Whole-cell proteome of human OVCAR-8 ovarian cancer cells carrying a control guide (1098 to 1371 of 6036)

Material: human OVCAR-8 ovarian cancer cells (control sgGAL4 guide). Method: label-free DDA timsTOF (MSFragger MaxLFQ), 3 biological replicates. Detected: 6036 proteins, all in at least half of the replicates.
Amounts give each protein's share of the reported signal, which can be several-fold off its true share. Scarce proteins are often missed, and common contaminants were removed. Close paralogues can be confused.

U4/U6 small nuclear ribonucleoprotein Prp31 (PRPF31) — 0.019%
NAD(P)H-hydrate epimerase (NAXE) — 0.019%
NADP-dependent malic enzyme (ME1) — 0.019%
CD63 antigen (CD63) — 0.019%
Bifunctional UDP-N-acetylglucosamine 2-epimerase/N-acetylmannosamine kinase (GNE) — 0.019%
Stalled ribosome sensor GCN1 (GCN1) — 0.019%
Cold shock domain-containing protein E1 (CSDE1) — 0.019%
6-phosphogluconolactonase (PGLS) — 0.019%
Zinc finger CCCH domain-containing protein 7B (ZC3H7B) — 0.019%
Acireductone dioxygenase (ADI1) — 0.019%
Mediator of RNA polymerase II transcription subunit 12 (MED12) — 0.018%
Replication protein A 70 kDa DNA-binding subunit (RPA1) — 0.018%
U1 small nuclear ribonucleoprotein 70 kDa (SNRNP70) — 0.018%
Splicing factor 3A subunit 3 (SF3A3) — 0.018%
LIM and calponin homology domains-containing protein 1 (LIMCH1) — 0.018%
Lipoamide acyltransferase component of branched-chain alpha-keto acid dehydrogenase complex, mitochondrial (DBT) — 0.018%
Guanine nucleotide-binding protein G(q) subunit alpha (GNAQ) — 0.018%
Translin (TSN) — 0.018%
Procathepsin L (CTSL) — 0.018%
Sequestosome-1 (SQSTM1) — 0.018%
Acyl-protein thioesterase 2 (LYPLA2) — 0.018%
Caveolae-associated protein 2 (CAVIN2) — 0.018%
Histidine--tRNA ligase, cytoplasmic (HARS1) — 0.018%
Splicing factor U2AF 35 kDa subunit (U2AF1) — 0.018%
Translation initiation factor eIF2B subunit alpha (EIF2B1) — 0.018%
Surfeit locus protein 4 (SURF4) — 0.018%
N(G),N(G)-dimethylarginine dimethylaminohydrolase 1 (DDAH1) — 0.018%
Golgin subfamily A member 4 (GOLGA4) — 0.018%
Coatomer subunit zeta-1 (COPZ1) — 0.018%
Lysocardiolipin acyltransferase 1 (LCLAT1) — 0.018%
Transducin beta-like protein 2 (TBL2) — 0.018%
Ribosome biogenesis protein BRX1 homolog (BRIX1) — 0.018%
Cytoplasmic FMR1-interacting protein 1 (CYFIP1) — 0.018%
Glutamate--cysteine ligase regulatory subunit (GCLM) — 0.018%
Interleukin-6 receptor subunit beta (IL6ST) — 0.018%
Sorting nexin-2 (SNX2) — 0.018%
Rab3 GTPase-activating protein non-catalytic subunit (RAB3GAP2) — 0.018%
Replication protein A 32 kDa subunit (RPA2) — 0.018%
Rab-like protein 3 (RABL3) — 0.018%
[F-actin]-monooxygenase MICAL3 (MICAL3) — 0.018%
Sorting nexin-6 (SNX6) — 0.018%
Pyruvate dehydrogenase E1 component subunit alpha, somatic form, mitochondrial (PDHA1) — 0.018%
DNA replication complex GINS protein PSF3 (GINS3) — 0.018%
Ras-related protein Rab-3D (RAB3D) — 0.018%
GTP-binding protein Rheb (RHEB) — 0.018%
Signal recognition particle subunit SRP72 (SRP72) — 0.018%
Nucleolar protein 56 (NOP56) — 0.018%
Calpastatin (CAST) — 0.018%
Poly(A)-specific ribonuclease PARN (PARN) — 0.018%
Y-box-binding protein 3 (YBX3) — 0.018%
Putative protein-lysine deacylase ABHD14B (ABHD14B) — 0.018%
ADP/ATP translocase 1 (SLC25A4) — 0.018%
Cytochrome c oxidase subunit 6C (COX6C) — 0.018%
Calponin-2 (CNN2) — 0.018%
Protein mago nashi homolog (MAGOH) — 0.018%
Cytosolic iron-sulfur assembly component 3 (CIAO3) — 0.018%
Succinyl-CoA:3-ketoacid coenzyme A transferase 1, mitochondrial (OXCT1) — 0.018%
Muscleblind-like protein 1 (MBNL1) — 0.018%
Presequence protease, mitochondrial (PITRM1) — 0.018%
Ras-related protein Rab-3B (RAB3B) — 0.018%
Glutamine--fructose-6-phosphate aminotransferase [isomerizing] 1 (GFPT1) — 0.018%
Tyrosine--tRNA ligase, mitochondrial (YARS2) — 0.018%
Ribonucleoside-diphosphate reductase large subunit (RRM1) — 0.018%
Short coiled-coil protein (SCOC) — 0.018%
Ras-related protein Rab-6A (RAB6A) — 0.018%
U1 small nuclear ribonucleoprotein A (SNRPA) — 0.018%
26S proteasome non-ATPase regulatory subunit 5 (PSMD5) — 0.018%
Epoxide hydrolase 1 (EPHX1) — 0.018%
26S proteasome regulatory subunit 6B (PSMC4) — 0.018%
Mitochondrial import inner membrane translocase subunit TIM44 (TIMM44) — 0.018%
Structural maintenance of chromosomes flexible hinge domain-containing protein 1 (SMCHD1) — 0.018%
U4/U6.U5 tri-snRNP-associated protein 1 (SART1) — 0.018%
Raftlin (RFTN1) — 0.018%
Eukaryotic translation initiation factor 1 (EIF1) — 0.018%
DnaJ homolog subfamily B member 11 (DNAJB11) — 0.018%
Metastasis-associated protein MTA1 (MTA1) — 0.018%
Myosin-10 (MYH10) — 0.018%
V-type proton ATPase catalytic subunit A (ATP6V1A) — 0.018%
Septin-9 (SEPTIN9) — 0.018%
Peptidyl-prolyl cis-trans isomerase D (PPID) — 0.018%
Serine/threonine-protein phosphatase 6 regulatory subunit 3 (PPP6R3) — 0.018%
Serine/threonine-protein kinase PAK 2 (PAK2) — 0.018%
Cytochrome c oxidase subunit 2 (MT-CO2) — 0.018%
RNA-binding protein 12 (RBM12) — 0.018%
MICOS complex subunit MIC19 (CHCHD3) — 0.018%
CCN family member 1 (CCN1) — 0.018%
RNA-binding protein FXR1 (FXR1) — 0.018%
E3 ubiquitin-protein ligase HUWE1 (HUWE1) — 0.018%
Phostensin (PPP1R18) — 0.018%
Ran GTPase-activating protein 1 (RANGAP1) — 0.018%
BolA-like protein 2 (BOLA2) — 0.017%
Beta-catenin-like protein 1 (CTNNBL1) — 0.017%
Cytochrome c oxidase subunit 6A1, mitochondrial (COX6A1) — 0.017%
Caldesmon (CALD1) — 0.017%
TATA box-binding protein-like 1 (TBPL1) — 0.017%
Serine/arginine repetitive matrix protein 1 (SRRM1) — 0.017%
Growth factor receptor-bound protein 2 (GRB2) — 0.017%
Spermidine synthase (SRM) — 0.017%
Centrosomal protein of 170 kDa (CEP170) — 0.017%
Utrophin (UTRN) — 0.017%
Four and a half LIM domains protein 1 (FHL1) — 0.017%
Guanylate kinase (GUK1) — 0.017%
U1 small nuclear ribonucleoprotein C (SNRPC) — 0.017%
Septin-8 (SEPTIN8) — 0.017%
NEDD8-conjugating enzyme Ubc12 (UBE2M) — 0.017%
Peflin (PEF1) — 0.017%
RNA-binding protein with serine-rich domain 1 (RNPS1) — 0.017%
Probable helicase senataxin (SETX) — 0.017%
Annexin A8 (ANXA8) — 0.017%
Transcription elongation regulator 1 (TCERG1) — 0.017%
Cytochrome b-c1 complex subunit 7 (UQCRB) — 0.017%
DNA damage-binding protein 1 (DDB1) — 0.017%
Charged multivesicular body protein 5 (CHMP5) — 0.017%
Transferrin receptor protein 1 (TFRC) — 0.017%
UDP-glucose 6-dehydrogenase (UGDH) — 0.017%
Protein flightless-1 homolog (FLII) — 0.017%
C-type mannose receptor 2 (MRC2) — 0.017%
Copper transport protein ATOX1 (ATOX1) — 0.017%
NADH dehydrogenase [ubiquinone] iron-sulfur protein 8, mitochondrial (NDUFS8) — 0.017%
Transcription factor A, mitochondrial (TFAM) — 0.017%
DCC-interacting protein 13-beta (APPL2) — 0.017%
Zinc-regulated GTPase metalloprotein activator 1C (ZNG1C) — 0.017%
Large ribosomal subunit protein bL12m (MRPL12) — 0.017%
Erlin-2 (ERLIN2) — 0.017%
Pterin-4-alpha-carbinolamine dehydratase (PCBD1) — 0.017%
General transcription factor IIF subunit 1 (GTF2F1) — 0.017%
[Pyruvate dehydrogenase [acetyl-transferring]]-phosphatase 1, mitochondrial (PDP1) — 0.017%
Glyoxylate reductase/hydroxypyruvate reductase (GRHPR) — 0.017%
Histone deacetylase complex subunit SAP18 (SAP18) — 0.017%
SR-related and CTD-associated factor 4 (SCAF4) — 0.017%
BAG family molecular chaperone regulator 2 (BAG2) — 0.017%
Na(+)/H(+) exchange regulatory cofactor NHE-RF1 (NHERF1) — 0.017%
Oligoribonuclease, mitochondrial (REXO2) — 0.017%
Cell division cycle 5-like protein (CDC5L) — 0.017%
Ran-binding protein 3 (RANBP3) — 0.017%
Glutamate dehydrogenase 1, mitochondrial (GLUD1) — 0.017%
Serine--tRNA ligase, mitochondrial (SARS2) — 0.017%
MARCKS-related protein (MARCKSL1) — 0.017%
Transmembrane emp24 domain-containing protein 9 (TMED9) — 0.017%
Bifunctional methylenetetrahydrofolate dehydrogenase/cyclohydrolase, mitochondrial (MTHFD2) — 0.017%
AH receptor-interacting protein (AIP) — 0.017%
N-terminal Xaa-Pro-Lys N-methyltransferase 1 (NTMT1) — 0.017%
Ubiquitin-associated protein 2 (UBAP2) — 0.017%
ATPase MORC2 (MORC2) — 0.017%
Tyrosine-protein kinase CSK (CSK) — 0.017%
RNA-binding protein 25 (RBM25) — 0.017%
Small nuclear ribonucleoprotein-associated proteins B and B' (SNRPB) — 0.017%
Mediator of DNA damage checkpoint protein 1 (MDC1) — 0.017%
Dual E2 ubiquitin-conjugating enzyme/E3 ubiquitin-protein ligase BIRC6 (BIRC6) — 0.017%
NAD(P) transhydrogenase, mitochondrial (NNT) — 0.016%
Prefoldin subunit 4 (PFDN4) — 0.016%
RNA-binding protein 39 (RBM39) — 0.016%
26S proteasome non-ATPase regulatory subunit 9 (PSMD9) — 0.016%
Serpin B6 (SERPINB6) — 0.016%
4-trimethylaminobutyraldehyde dehydrogenase (ALDH9A1) — 0.016%
Cleavage stimulation factor subunit 2 (CSTF2) — 0.016%
N-alpha-acetyltransferase 50 (NAA50) — 0.016%
Sideroflexin-1 (SFXN1) — 0.016%
GDP-L-fucose synthase (GFUS) — 0.016%
DNA polymerase epsilon subunit 3 (POLE3) — 0.016%
THO complex subunit 3 (THOC3) — 0.016%
N-alpha-acetyltransferase 15, NatA auxiliary subunit (NAA15) — 0.016%
Malignant T-cell-amplified sequence 1 (MCTS1) — 0.016%
26S proteasome regulatory subunit 8 (PSMC5) — 0.016%
Adipocyte plasma membrane-associated protein (APMAP) — 0.016%
GTP-binding protein RAD (RRAD) — 0.016%
RB1-inducible coiled-coil protein 1 (RB1CC1) — 0.016%
ERO1-like protein alpha (ERO1A) — 0.016%
Nuclear protein localization protein 4 homolog (NPLOC4) — 0.016%
ATP-dependent 6-phosphofructokinase, muscle type (PFKM) — 0.016%
Annexin A7 (ANXA7) — 0.016%
ATP synthase F(0) complex subunit g, mitochondrial (ATP5MG) — 0.016%
Guanine nucleotide-binding protein-like 1 (GNL1) — 0.016%
Syntaxin-5 (STX5) — 0.016%
ATP synthase F(0) complex subunit k, mitochondrial (ATP5MK) — 0.016%
DnaJ homolog subfamily C member 9 (DNAJC9) — 0.016%
Sterol carrier protein 2 (SCP2) — 0.016%
Alpha-adducin (ADD1) — 0.016%
Cytochrome b-c1 complex subunit Rieske, mitochondrial (UQCRFS1) — 0.016%
Condensin complex subunit 1 (NCAPD2) — 0.016%
Protein RRP5 homolog (PDCD11) — 0.016%
Ubiquitin-like domain-containing CTD phosphatase 1 (UBLCP1) — 0.016%
Beta-hexosaminidase subunit beta (HEXB) — 0.016%
SUMO-activating enzyme subunit 2 (UBA2) — 0.016%
Programmed cell death protein 6 (PDCD6) — 0.016%
Serine/threonine-protein phosphatase PP1-gamma catalytic subunit (PPP1CC) — 0.016%
Protein FAM91A1 (FAM91A1) — 0.016%
Dual specificity protein phosphatase 3 (DUSP3) — 0.016%
Eukaryotic translation initiation factor 4 gamma 2 (EIF4G2) — 0.016%
Beta-galactosidase (GLB1) — 0.016%
Casein kinase II subunit alpha (CSNK2A1) — 0.016%
Large ribosomal subunit protein uL13m (MRPL13) — 0.016%
BOS complex subunit NOMO1 (NOMO1) — 0.016%
Ras-related protein Rab-13 (RAB13) — 0.016%
Alpha-crystallin B chain (CRYAB) — 0.016%
Nucleolar protein 16 (NOP16) — 0.016%
Alpha-mannosidase 2C1 (MAN2C1) — 0.016%
Multifunctional methyltransferase subunit TRM112-like protein (TRMT112) — 0.016%
Ribosomal protein uL30-like (RPL7L1) — 0.016%
Kinesin light chain 1 (KLC1) — 0.016%
Leucine-rich repeat flightless-interacting protein 1 (LRRFIP1) — 0.016%
Aminopeptidase N (ANPEP) — 0.016%
NADH dehydrogenase [ubiquinone] 1 alpha subcomplex subunit 8 (NDUFA8) — 0.016%
Thiosulfate sulfurtransferase (TST) — 0.016%
Multifunctional procollagen lysine hydroxylase and glycosyltransferase LH3 (PLOD3) — 0.016%
COP9 signalosome complex subunit 2 (COPS2) — 0.016%
ATP-dependent RNA helicase DDX19B (DDX19B) — 0.016%
Pre-mRNA-splicing factor SPF27 (BCAS2) — 0.016%
Clathrin interactor 1 (CLINT1) — 0.016%
Nucleoredoxin (NXN) — 0.016%
DNA-directed RNA polymerase II subunit RPB2 (POLR2B) — 0.016%
Copine-1 (CPNE1) — 0.016%
Transmembrane 9 superfamily member 3 (TM9SF3) — 0.016%
Ribosomal protein uL24-like (RPL26L1) — 0.016%
PDZ and LIM domain protein 5 (PDLIM5) — 0.016%
Luc7-like protein 3 (LUC7L3) — 0.016%
Protein dpy-30 homolog (DPY30) — 0.016%
ADP-ribosylation factor 6 (ARF6) — 0.016%
Rab GDP dissociation inhibitor alpha (GDI1) — 0.016%
Guanine nucleotide exchange factor VAV2 (VAV2) — 0.016%
Ubiquitin carboxyl-terminal hydrolase 10 (USP10) — 0.016%
dCTP pyrophosphatase 1 (DCTPP1) — 0.016%
Guanine nucleotide-binding protein G(s) subunit alpha isoforms short (GNAS) — 0.016%
Mitochondrial proton/calcium exchanger protein (LETM1) — 0.016%
Procollagen-lysine,2-oxoglutarate 5-dioxygenase 1 (PLOD1) — 0.016%
NADH dehydrogenase [ubiquinone] iron-sulfur protein 2, mitochondrial (NDUFS2) — 0.016%
Clustered mitochondria protein homolog (CLUH) — 0.016%
NADH-cytochrome b5 reductase 1 (CYB5R1) — 0.016%
Calcium-transporting ATPase type 2C member 1 (ATP2C1) — 0.016%
Importin subunit alpha-7 (KPNA6) — 0.016%
RNA 3'-terminal phosphate cyclase (RTCA) — 0.016%
WD40 repeat-containing protein SMU1 (SMU1) — 0.016%
Very long-chain specific acyl-CoA dehydrogenase, mitochondrial (ACADVL) — 0.016%
Ubiquitin carboxyl-terminal hydrolase BAP1 (BAP1) — 0.016%
Phosphoribosyl pyrophosphate synthase-associated protein 2 (PRPSAP2) — 0.016%
Paraspeckle component 1 (PSPC1) — 0.015%
Metastasis-associated protein MTA3 (MTA3) — 0.015%
Rho-associated protein kinase 2 (ROCK2) — 0.015%
RNA-binding protein Raly (RALY) — 0.015%
Peptidyl-prolyl cis-trans isomerase-like 3 (PPIL3) — 0.015%
Cell growth-regulating nucleolar protein (LYAR) — 0.015%
Vesicular integral-membrane protein VIP36 (LMAN2) — 0.015%
Metaxin-1 (MTX1) — 0.015%
Very-long-chain (3R)-3-hydroxyacyl-CoA dehydratase 3 (HACD3) — 0.015%
Actin-related protein 2/3 complex subunit 2 (ARPC2) — 0.015%
RNA-binding protein 14 (RBM14) — 0.015%
Cytochrome c oxidase copper chaperone (COX17) — 0.015%
Paxillin (PXN) — 0.015%
Coronin-1B (CORO1B) — 0.015%
Protein PBDC1 (PBDC1) — 0.015%
Replication factor C subunit 2 (RFC2) — 0.015%
Staphylococcal nuclease domain-containing protein 1 (SND1) — 0.015%
Transforming acidic coiled-coil-containing protein 1 (TACC1) — 0.015%
3-beta-hydroxysteroid-Delta(8),Delta(7)-isomerase (EBP) — 0.015%
Pyridoxal phosphate homeostasis protein (PLPBP) — 0.015%
E3 ubiquitin-protein ligase ZNRF2 (ZNRF2) — 0.015%
Ribosome-binding protein 1 (RRBP1) — 0.015%
Far upstream element-binding protein 3 (FUBP3) — 0.015%
GTP:AMP phosphotransferase AK3, mitochondrial (AK3) — 0.015%
Nicotinate phosphoribosyltransferase (NAPRT) — 0.015%
Costars family protein ABRACL (ABRACL) — 0.015%
Phenylalanine--tRNA ligase alpha subunit (FARSA) — 0.015%
Pre-mRNA-splicing factor RBM22 (RBM22) — 0.015%
Very-long-chain 3-oxoacyl-CoA reductase (HSD17B12) — 0.015%
Golgin subfamily A member 7 (GOLGA7) — 0.015%
HLA class I histocompatibility antigen, A alpha chain (HLA-A) — 0.015%
Sister chromatid cohesion protein PDS5 homolog A (PDS5A) — 0.015%
Exosome RNA helicase MTR4 (MTREX) — 0.015%
Nucleoporin NUP188 (NUP188) — 0.015%
Ubiquitin-like protein ISG15 (ISG15) — 0.015%
Vesicle-associated membrane protein-associated protein B/C (VAPB) — 0.015%
Serine/threonine-protein phosphatase 5 (PPP5C) — 0.015%
Bcl-2-associated transcription factor 1 (BCLAF1) — 0.015%
PALM2-AKAP2 fusion protein (PALM2AKAP2) — 0.015%